# Caenorhabditis elegans CELE_F07A5.2 – Expressed conserved protein

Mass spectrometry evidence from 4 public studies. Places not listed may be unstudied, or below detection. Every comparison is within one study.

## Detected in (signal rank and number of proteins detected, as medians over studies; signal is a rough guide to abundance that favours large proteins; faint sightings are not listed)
- young adult: no. 3100 of 5400 (1 study)
- whole animal: no. 3800 of 6000 (1 study)

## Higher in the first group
- 200 µg/mL silica nanoparticles vs water mock control [whole 4-day-old adult Caenorhabditis elegans EG1285 unc-47p::GFP GABAergic reporter worms]: 2.3x (n=6)

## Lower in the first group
- day 5 vs day 1 of adulthood, wild type [whole adult C. elegans worms]: quantified only in WT day 1 (n=4)
- day 15 vs day 1 of adulthood, wild type [whole adult C. elegans worms]: quantified only in WT day 1 (n=4)